Title: Zxdb (Zinc finger X-linked protein ZXDB), Mus musculus [A2CE44]

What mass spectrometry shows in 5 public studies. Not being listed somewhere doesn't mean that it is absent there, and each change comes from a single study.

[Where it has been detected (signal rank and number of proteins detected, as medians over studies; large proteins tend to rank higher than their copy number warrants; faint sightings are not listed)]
induced regulatory T cells; no. 2500 of 3800 (1 study)
microglia; no. 3400 of 7000 (1 study)

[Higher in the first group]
brain of C57BL/6J mice; 4 weeks vs 1 week of age: 2.1-fold (n=9)
kidney of C57BL/6J mice; 4 weeks vs 1 week of age: 1.8-fold (n=10)

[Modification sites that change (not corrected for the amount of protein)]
S166 phosphorylation (A2CE44): ULK1/ULK2 double knockout mouse embryonic fibroblasts; HBSS starvation (1 h) vs fed DMEM, in ULK1-re-expressing cells: 3-fold lower (n=5)
S166 phosphorylation (A2CE44): quiescent primary lung fibroblasts from mice, grown to confluence in culture; 32 °C vs 37 °C, both in 350 mOsm/l medium: 2.2-fold lower (n=2)